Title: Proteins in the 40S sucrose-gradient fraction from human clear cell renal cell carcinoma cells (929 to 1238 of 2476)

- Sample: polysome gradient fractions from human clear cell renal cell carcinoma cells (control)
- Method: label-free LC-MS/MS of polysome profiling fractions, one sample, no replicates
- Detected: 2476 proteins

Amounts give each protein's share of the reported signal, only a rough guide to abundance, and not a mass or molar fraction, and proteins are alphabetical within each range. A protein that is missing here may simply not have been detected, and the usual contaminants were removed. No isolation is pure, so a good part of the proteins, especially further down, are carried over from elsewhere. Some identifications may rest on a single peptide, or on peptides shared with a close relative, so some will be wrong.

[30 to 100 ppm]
Symbol	Protein name	Known location
ABCF1	ATP-binding cassette sub-family F member 1	cytoplasm and nucleus
AFG3L2	Mitochondrial inner membrane m-AAA protease component AFG3L2	mitochondrion
AGO2	Protein argonaute-2	cytoplasm and p-body
AK2	Adenylate kinase 2, mitochondrial	mitochondrion
ALDH2	Aldehyde dehydrogenase, mitochondrial	mitochondrion
ALDH9A1	4-trimethylaminobutyraldehyde dehydrogenase	cytoplasm and cytosol
ANAPC4	Anaphase-promoting complex subunit 4	nucleus
ANP32B	Acidic leucine-rich nuclear phosphoprotein 32 family member B	nucleus and cytoplasm
ANXA3	Annexin A3	
APEX1	DNA repair nuclease/redox regulator APEX1	nucleus and nucleolus
APMAP	Adipocyte plasma membrane-associated protein	membrane
APRT	Adenine phosphoribosyltransferase	cytoplasm
ARF3	ADP-ribosylation factor 3	Golgi and cytoplasm
ARF4	ADP-ribosylation factor 4	Golgi and membrane
ARHGDIA	Rho GDP-dissociation inhibitor 1	cytoplasm
ARID1A	AT-rich interactive domain-containing protein 1A	nucleus
ARMC8	Armadillo repeat-containing protein 8	nucleus and cytoplasm
ARPC3	Actin-related protein 2/3 complex subunit 3	cytoplasm and cytoskeleton
ASCC2	Activating signal cointegrator 1 complex subunit 2	nucleus
ATAD3B	ATPase family AAA domain-containing protein 3B	mitochondrion
ATP6V1E1	V-type proton ATPase subunit E 1	apical cell membrane and cytoplasmic vesicle
ATP6V1H	V-type proton ATPase subunit H	cytoplasmic vesicle and clathrin-coated vesicle membrane
AUP1	Lipid droplet-regulating VLDL assembly factor AUP1	endoplasmic reticulum and lipid droplet
BSG	Basigin	melanosome and cell membrane
BUB3	Mitotic checkpoint protein BUB3	nucleus and chromosome
BUD23	18S rRNA (guanine-N(7))-methyltransferase	nucleus and nucleoplasm
CALM3	Calmodulin-3	cytoplasm and cytoskeleton
CAPNS1	Calpain small subunit 1	cytoplasm and cell membrane
CCDC47	PAT complex subunit CCDC47	endoplasmic reticulum and rough endoplasmic reticulum membrane
CD9	CD9 antigen	cell membrane and membrane
CDC37	Hsp90 co-chaperone Cdc37	cytoplasm
CDC42	Cell division control protein 42 homolog	cell membrane and cytoplasm
CDK9	Cyclin-dependent kinase 9	nucleus and cytoplasm
CEP78	Centrosomal protein of 78 kDa	cytoplasm and cytoskeleton
CERS2	Ceramide synthase 2	endoplasmic reticulum
CHD8	Chromodomain-helicase-DNA-binding protein 8	nucleus
CHMP2B	Charged multivesicular body protein 2b	cytoplasm and cytosol
CIAO1	Probable cytosolic iron-sulfur protein assembly protein CIAO1	cytoplasm
CIP2A	Protein CIP2A	cytoplasm and chromosome
CKAP2	Cytoskeleton-associated protein 2	cytoplasm and cytoskeleton
CKAP5	Cytoskeleton-associated protein 5	cytoplasm and cytoskeleton
CLPX	ATP-dependent clpX-like chaperone, mitochondrial	mitochondrion
CNDP2	Cytosolic non-specific dipeptidase	cytoplasm
CNOT1	CCR4-NOT transcription complex subunit 1	cytoplasm and p-body
COG1	Conserved oligomeric Golgi complex subunit 1	Golgi
COG4	Conserved oligomeric Golgi complex subunit 4	cytoplasm and cytosol
COLGALT1	Procollagen galactosyltransferase 1	endoplasmic reticulum
COPS4	COP9 signalosome complex subunit 4	cytoplasm and nucleus
COPS5	COP9 signalosome complex subunit 5	cytoplasm and cytosol
COTL1	Coactosin-like protein	cytoplasm and cytoskeleton
COX6C	Cytochrome c oxidase subunit 6C	mitochondrion
CPSF2	Cleavage and polyadenylation specificity factor subunit 2	nucleus
CRYZ	Quinone oxidoreductase	cytoplasm
CSTB	Cystatin-B	cytoplasm and nucleus
CTNNA1	Catenin alpha-1	cytoplasm and cytoskeleton
CTNNB1	Catenin beta-1	cytoplasm and nucleus
CTPS1	CTP synthase 1	cytoplasm and cytosol
CUL1	Cullin-1	
CUL3	Cullin-3	nucleus and Golgi
CYBA	Cytochrome b-245 light chain	cell membrane
DERL1	Derlin-1	endoplasmic reticulum
DHX15	ATP-dependent RNA helicase DHX15	nucleus and nucleolus
DIMT1	Dimethyladenosine transferase	nucleus and nucleoplasm
DNAJB12	DnaJ homolog subfamily B member 12	endoplasmic reticulum and nucleus
DNAJC10	DnaJ homolog subfamily C member 10	endoplasmic reticulum
DNAJC11	DnaJ homolog subfamily C member 11	mitochondrion
DOCK6	Dedicator of cytokinesis protein 6	cytoplasm and perinuclear region
DPYSL2	Dihydropyrimidinase-related protein 2	cytoplasm and cytosol
DTX3L	E3 ubiquitin-protein ligase DTX3L	cytoplasm and nucleus
DUT	Deoxyuridine 5'-triphosphate nucleotidohydrolase, mitochondrial	nucleus and mitochondrion
DYNLT1	Dynein light chain Tctex-type 1	Golgi and cytoplasm
ECH1	Delta(3,5)-Delta(2,4)-dienoyl-CoA isomerase, mitochondrial	mitochondrion and peroxisome
EFHD2	EF-hand domain-containing protein D2	membrane raft
EHD4	EH domain-containing protein 4	early endosome membrane and recycling endosome membrane
EIF2B4	Translation initiation factor eIF2B subunit delta	cytoplasm and cytosol
EIF4A3	Eukaryotic initiation factor 4A-III	nucleus and cytoplasm
EIF4E	Eukaryotic translation initiation factor 4E	cytoplasm and p-body
EIF6	Eukaryotic translation initiation factor 6	cytoplasm and nucleus
ELAVL1	ELAV-like protein 1	cytoplasm and nucleus
EMC7	Endoplasmic reticulum membrane protein complex subunit 7	endoplasmic reticulum
EMD	Emerin	nucleus
EPB41L2	Band 4.1-like protein 2	cytoplasm and cytoskeleton
EPHB2	Ephrin type-B receptor 2	cell membrane and cell projection
ESYT2	Extended synaptotagmin-2	cell membrane and endoplasmic reticulum
ETF1	Eukaryotic peptide chain release factor subunit 1	cytoplasm
EXOC1	Exocyst complex component 1	midbody and midbody ring
EXOC4	Exocyst complex component 4	midbody and midbody ring
FAF2	FAS-associated factor 2	cytoplasm and lipid droplet
FAM91A1	Protein FAM91A1	Golgi and cytoplasmic vesicle
FANCD2	Fanconi anemia group D2 protein	nucleus
FASTKD5	FAST kinase domain-containing protein 5, mitochondrial	mitochondrion
FIP1L1	Pre-mRNA 3'-end-processing factor FIP1	nucleus
FLOT1	Flotillin-1	cell membrane and endosome
FLOT2	Flotillin-2	cell membrane and membrane
FRYL	Protein furry homolog-like	
FUS	RNA-binding protein FUS	nucleus
GARS1	Glycine--tRNA ligase	cytoplasm and cell projection
GATAD2A	Transcriptional repressor p66-alpha	nucleus and chromosome
GBF1	Golgi-specific brefeldin A-resistance guanine nucleotide exchange factor 1	Golgi and endoplasmic reticulum
GEMIN2	Gem-associated protein 2	nucleus and gem
GGCT	Gamma-glutamylcyclotransferase	
GMPS	GMP synthase [glutamine-hydrolyzing]	cytoplasm and cytosol
GOT1	Aspartate aminotransferase, cytoplasmic	cytoplasm
GSPT1	Eukaryotic peptide chain release factor GTP-binding subunit ERF3A	
GSTO1	Glutathione S-transferase omega-1	cytoplasm and cytosol
GYG1	Glycogenin-1	cytoplasm and nucleus
HCFC1	Host cell factor 1	cytoplasm and nucleus
HK1	Hexokinase-1	mitochondrion and cytoplasm
HMGA1	High mobility group protein HMG-I/HMG-Y	nucleus and chromosome
HMGB2	High mobility group protein B2	nucleus and chromosome
HMGCR	3-hydroxy-3-methylglutaryl-coenzyme A reductase	endoplasmic reticulum and peroxisome
HPRT1	Hypoxanthine-guanine phosphoribosyltransferase	cytoplasm
HSD17B4	Peroxisomal multifunctional enzyme type 2	peroxisome
IDH2	Isocitrate dehydrogenase [NADP], mitochondrial	mitochondrion
IDH3B	Isocitrate dehydrogenase [NAD] subunit beta, mitochondrial	mitochondrion
IFITM3	Interferon-induced transmembrane protein 3	cell membrane and late endosome membrane
IFRD2	Interferon-related developmental regulator 2	
IPO11	Importin-11	cytoplasm and nucleus
IPO4	Importin-4	cytoplasm and nucleus
IPO8	Importin-8	cytoplasm and nucleus
JAGN1	Protein jagunal homolog 1	endoplasmic reticulum
KHSRP	Far upstream element-binding protein 2	nucleus and cytoplasm
KIDINS220	Kinase D-interacting substrate of 220 kDa	membrane and late endosome
KIF5B	Kinesin-1 heavy chain	cytoplasm and cytoskeleton
LGALS7	Galectin-7	cytoplasm and nucleus
LIMA1	LIM domain and actin-binding protein 1	cytoplasm and cell junction
MAEA	E3 ubiquitin-protein transferase MAEA	cytoplasm and nucleus
MAPRE1	Microtubule-associated protein RP/EB family member 1	cytoplasm and cytoskeleton
MAT2A	S-adenosylmethionine synthase isoform type-2	
MCM2	DNA replication licensing factor MCM2	nucleus and chromosome
MDN1	Midasin	nucleus and nucleolus
MED12	Mediator of RNA polymerase II transcription subunit 12	nucleus
MIEF1	Mitochondrial ribosome and complex I assembly factor AltMIEF1	mitochondrion
MIOS	GATOR2 complex protein MIOS	lysosome
MISP	Mitotic interactor and substrate of PLK1	cell junction and focal adhesion
MKI67	Proliferation marker protein Ki-67	chromosome and nucleus
MMGT1	ER membrane protein complex subunit 5	endoplasmic reticulum and Golgi
MRPL10	Large ribosomal subunit protein uL10m	mitochondrion
MRPL52	Large ribosomal subunit protein mL52	mitochondrion
MRPS10	Small ribosomal subunit protein uS10m	mitochondrion
MRPS11	Small ribosomal subunit protein uS11m	mitochondrion
MRPS14	Small ribosomal subunit protein uS14m	mitochondrion
MRPS18C	Small ribosomal subunit protein bS18m	mitochondrion
MRPS24	Small ribosomal subunit protein uS3m	mitochondrion
MRPS33	Small ribosomal subunit protein mS33	mitochondrion
MT-ND2	NADH-ubiquinone oxidoreductase chain 2	mitochondrion
MTX2	Metaxin-2	mitochondrion
MYO5A	Unconventional myosin-Va	
NAPA	Alpha-soluble NSF attachment protein	cell membrane
NARS1	Asparagine--tRNA ligase, cytoplasmic	cytoplasm
NBAS	NBAS subunit of NRZ tethering complex	cytoplasm and endoplasmic reticulum
NCAPG	Condensin complex subunit 3	nucleus and cytoplasm
NCBP1	Nuclear cap-binding protein subunit 1	nucleus and cytoplasm
NCKAP1	Nck-associated protein 1	cell membrane and cell projection
NCLN	BOS complex subunit NCLN	endoplasmic reticulum
NDUFA2	NADH dehydrogenase [ubiquinone] 1 alpha subcomplex subunit 2	mitochondrion
NDUFA5	NADH dehydrogenase [ubiquinone] 1 alpha subcomplex subunit 5	mitochondrion
NDUFV3	NADH dehydrogenase [ubiquinone] flavoprotein 3, mitochondrial	mitochondrion
NEMF	Ribosome quality control complex subunit NEMF	cytoplasm and cytosol
NEPRO	Nucleolus and neural progenitor protein	nucleus and nucleolus
NKAP	NF-kappa-B-activating protein	nucleus
NOL9	Polynucleotide 5'-hydroxyl-kinase NOL9	nucleus and nucleolus
NOP58	Nucleolar protein 58	nucleus and nucleolus
NPEPPS	Puromycin-sensitive aminopeptidase	cytoplasm and cytosol
NPM3	Nucleoplasmin-3	nucleus and nucleolus
NSUN4	5-cytosine rRNA methyltransferase NSUN4	mitochondrion
NUP107	Nuclear pore complex protein Nup107	nucleus and nuclear pore complex
NUP133	Nuclear pore complex protein Nup133	nucleus and nuclear pore complex
NUP188	Nucleoporin NUP188	nucleus and nuclear pore complex
NUP210	Nuclear pore membrane glycoprotein 210	nucleus and nuclear pore complex
NUP214	Nuclear pore complex protein Nup214	nucleus and nuclear pore complex
NUP93	Nuclear pore complex protein Nup93	nucleus and nuclear pore complex
NUP98	Nuclear pore complex protein Nup98-Nup96	nucleus and nuclear pore complex
NXF1	Nuclear RNA export factor 1	nucleus and nucleoplasm
OAT	Ornithine aminotransferase, mitochondrial	mitochondrion
OSBP	Oxysterol-binding protein 1	cytoplasm and cytosol
OXA1L	Mitochondrial inner membrane protein OXA1L	mitochondrion
PDIA6	Protein disulfide-isomerase A6	endoplasmic reticulum and cell membrane
PDS5A	Sister chromatid cohesion protein PDS5 homolog A	nucleus
PELO	Protein pelota homolog	cytoplasm
PFDN6	Prefoldin subunit 6	
PIGK	GPI-anchor transamidase	endoplasmic reticulum
PKP4	Plakophilin-4	cell junction and desmosome
PNP	Purine nucleoside phosphorylase	cytoplasm
PNPT1	Polyribonucleotide nucleotidyltransferase 1, mitochondrial	cytoplasm and mitochondrion
POF1B	Protein POF1B	cell junction and tight junction
POLR1C	DNA-directed RNA polymerases I and III subunit RPAC1	nucleus and nucleolus
POLR2C	DNA-directed RNA polymerase II subunit RPB3	nucleus
PPIF	Peptidyl-prolyl cis-trans isomerase F, mitochondrial	mitochondrion
PPP6C	Serine/threonine-protein phosphatase 6 catalytic subunit	mitochondrion and cytoplasm
PPP6R1	Serine/threonine-protein phosphatase 6 regulatory subunit 1	cytoplasm
PRDX3	Thioredoxin-dependent peroxide reductase, mitochondrial	mitochondrion and cytoplasm
PRDX5	Peroxiredoxin-5, mitochondrial	mitochondrion and cytoplasm
PRPSAP2	Phosphoribosyl pyrophosphate synthase-associated protein 2	
PSAT1	Phosphoserine aminotransferase	
PSMB9	Proteasome subunit beta type-9	cytoplasm and nucleus
PSME2	Proteasome activator complex subunit 2	
PSPC1	Paraspeckle component 1	nucleus and nucleolus
PUM1	Pumilio homolog 1	cytoplasm and p-body
PURA	Transcriptional activator protein Pur-alpha	nucleus
PYCR1	Pyrroline-5-carboxylate reductase 1, mitochondrial	mitochondrion
PYCR2	Pyrroline-5-carboxylate reductase 2	cytoplasm and mitochondrion
RAB14	Ras-related protein Rab-14	recycling endosome and early endosome membrane
RAB7A	Ras-related protein Rab-7a	cytoplasmic vesicle and phagosome membrane
RABL3	Rab-like protein 3	
RAE1	mRNA export factor RAE1	cytoplasm and nucleus
RALY	RNA-binding protein Raly	nucleus
RARS2	Probable arginine--tRNA ligase, mitochondrial	mitochondrion
RBBP7	Histone-binding protein RBBP7	nucleus
RBM4	RNA-binding protein 4	nucleus and nucleolus
RCC1	Regulator of chromosome condensation	nucleus and chromosome
RECQL	ATP-dependent DNA helicase Q1	nucleus
RER1	Protein RER1	Golgi
RNASE7	Ribonuclease 7	secreted
RPA1	Replication protein A 70 kDa DNA-binding subunit	nucleus and pml body
RPL27A	Large ribosomal subunit protein uL15	cytoplasm
RPL31	Large ribosomal subunit protein eL31	cytoplasm
RPL9	Large ribosomal subunit protein uL6	cytoplasm
RPLP2	Large ribosomal subunit protein P2	
RPP30	Ribonuclease P protein subunit p30	nucleus and nucleolus
RPS27L	Ribosomal protein eS27-like	
RRM1	Ribonucleoside-diphosphate reductase large subunit	cytoplasm
S100A11	Protein S100-A11	cytoplasm and nucleus
S100A16	Protein S100-A16	nucleus and nucleolus
S100A6	Protein S100-A6	nucleus and cytoplasm
S100A8	Protein S100-A8	secreted and cytoplasm
S100A9	Protein S100-A9	secreted and cytoplasm
SACM1L	Phosphatidylinositol-3-phosphatase SAC1	endoplasmic reticulum and Golgi
SAMHD1	Deoxynucleoside triphosphate triphosphohydrolase SAMHD1	nucleus and chromosome
SART3	Spliceosome associated factor 3, U4/U6 recycling protein	nucleus and nucleoplasm
SEC23IP	SEC23-interacting protein	cytoplasmic vesicle and copii-coated vesicle membrane
SEC61B	Protein transport protein Sec61 subunit beta	endoplasmic reticulum
SEH1L	Nucleoporin SEH1	chromosome and centromere
SENP3	Sentrin-specific protease 3	nucleus and nucleolus
SEPTIN9	Septin-9	cytoplasm and cytoskeleton
SERPINB1	Leukocyte elastase inhibitor	secreted and cytoplasm
SERPINH1	Serpin H1	endoplasmic reticulum
SH3BP4	SH3 domain-binding protein 4	membrane and clathrin-coated pit
SKP1	S-phase kinase-associated protein 1	
SLC1A5	Neutral amino acid transporter B(0)	cell membrane and melanosome
SLC25A4	ADP/ATP translocase 1	mitochondrion and membrane
SLC30A7	Zinc transporter 7	Golgi and cytoplasmic vesicle
SLC35B2	Adenosine 3'-phospho 5'-phosphosulfate transporter 1	Golgi
SLC7A5	Large neutral amino acids transporter small subunit 1	apical cell membrane and cell membrane
SMARCA5	SWI/SNF-related matrix-associated actin-dependent regulator of chromatin subfamily A member 5	nucleus and chromosome
SMARCD2	SWI/SNF-related matrix-associated actin-dependent regulator of chromatin subfamily D member 2	nucleus
SMARCE1	SWI/SNF-related matrix-associated actin-dependent regulator of chromatin subfamily E member 1	nucleus
SMPDL3B	Acid sphingomyelinase-like phosphodiesterase 3b	secreted and cell membrane
SNRPE	Small nuclear ribonucleoprotein E	cytoplasm and cytosol
SPTBN2	Spectrin beta chain, non-erythrocytic 2	cytoplasm and cytoskeleton
SRPRA	Signal recognition particle receptor subunit alpha	endoplasmic reticulum
SRRM2	Serine/arginine repetitive matrix protein 2	nucleus
SRRT	Serrate RNA effector molecule homolog	nucleus and nucleoplasm
SRSF7	Serine/arginine-rich splicing factor 7	nucleus and cytoplasm
SSR4	Translocon-associated protein subunit delta	endoplasmic reticulum
STBD1	Starch-binding domain-containing protein 1	preautophagosomal structure membrane and endoplasmic reticulum
SUB1	Activated RNA polymerase II transcriptional coactivator p15	nucleus
SUMO1	Small ubiquitin-related modifier 1	nucleus and cytoplasm
SUN2	SUN domain-containing protein 2	nucleus and endosome membrane
TAGLN2	Transgelin-2	
TCOF1	Treacle protein	nucleus and nucleolus
TELO2	Telomere length regulation protein TEL2 homolog	cytoplasm and membrane
TEX10	Testis-expressed protein 10	nucleus and nucleoplasm
TFB2M	Dimethyladenosine transferase 2, mitochondrial	mitochondrion
THRAP3	Thyroid hormone receptor-associated protein 3	nucleus and nucleoplasm
TIMM50	Mitochondrial import inner membrane translocase subunit TIM50	mitochondrion and nucleus
TM9SF3	Transmembrane 9 superfamily member 3	membrane
TMED2	Transmembrane emp24 domain-containing protein 2	cytoplasmic vesicle membrane and cytoplasmic vesicle
TMPO	Lamina-associated polypeptide 2, isoforms beta/gamma	nucleus and cytoplasm
TNPO1	Transportin-1	cytoplasm and nucleus
TNPO3	Transportin-3	nucleus and cytoplasm
TRIP13	Pachytene checkpoint protein 2 homolog	
TRMT1	tRNA (guanine(26)-N(2))-dimethyltransferase	mitochondrion and nucleus
TRMT6	tRNA (adenine(58)-N(1))-methyltransferase non-catalytic subunit TRM6	nucleus
TTC27	Tetratricopeptide repeat protein 27	
TUBGCP4	Gamma-tubulin complex component 4	cytoplasm and cytoskeleton
TUBGCP6	Gamma-tubulin complex component 6	cytoplasm and cytoskeleton
TXNDC9	Thioredoxin domain-containing protein 9	cytoplasm and nucleus
UBE2I	SUMO-conjugating enzyme UBC9	nucleus and cytoplasm
UBE2N	Ubiquitin-conjugating enzyme E2 N	nucleus and cytoplasm
UPF1	Regulator of nonsense transcripts 1	cytoplasm and p-body
USP10	Ubiquitin carboxyl-terminal hydrolase 10	cytoplasm and nucleus
USP16	Ubiquitin carboxyl-terminal hydrolase 16	nucleus and cytoplasm
USP7	Ubiquitin carboxyl-terminal hydrolase 7	nucleus and cytoplasm
UTP20	Small subunit processome component 20 homolog	nucleus and nucleolus
VAPB	Vesicle-associated membrane protein-associated protein B/C	endoplasmic reticulum
VDAC3	Non-selective voltage-gated ion channel VDAC3	mitochondrion and membrane
VWA8	von Willebrand factor A domain-containing protein 8	mitochondrion and peroxisome
WFS1	Wolframin	endoplasmic reticulum and cytoplasmic vesicle
XPO5	Exportin-5	nucleus and cytoplasm
ZC3HAV1	Zinc finger CCCH-type antiviral protein 1	cytoplasm and nucleus
ZFR	Zinc finger RNA-binding protein	nucleus and cytoplasm

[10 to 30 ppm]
Gene name	Description	Known location
ACOT9	Acyl-coenzyme A thioesterase 9, mitochondrial	mitochondrion
ANXA7	Annexin A7	
CLN6	Ceroid-lipofuscinosis neuronal protein 6	endoplasmic reticulum
CPT1A	Carnitine O-palmitoyltransferase 1, liver isoform	mitochondrion
CSDE1	Cold shock domain-containing protein E1	cytoplasm and stress granule
CYCS	Cytochrome c	mitochondrion
DIS3	Exosome complex exonuclease RRP44	cytoplasm and nucleus
EXOC5	Exocyst complex component 5	cytoplasm and midbody
LPCAT3	Lysophospholipid acyltransferase 5	endoplasmic reticulum
LRRC40	Leucine-rich repeat-containing protein 40	
MCAT	Malonyl-CoA-acyl carrier protein transacylase, mitochondrial	mitochondrion
RAB10	Ras-related protein Rab-10	cytoplasmic vesicle membrane and Golgi
RB1	Retinoblastoma-associated protein	nucleus and cytoplasm
SIGMAR1	Sigma non-opioid intracellular receptor 1	nucleus and cytoplasmic vesicle
SLC39A7	Zinc transporter SLC39A7	endoplasmic reticulum and Golgi
SLIRP	SRA stem-loop-interacting RNA-binding protein, mitochondrial	mitochondrion and nucleus
SRP19	Signal recognition particle 19 kDa protein	cytoplasm and nucleus
VPS51	Vacuolar protein sorting-associated protein 51 homolog	Golgi and recycling endosome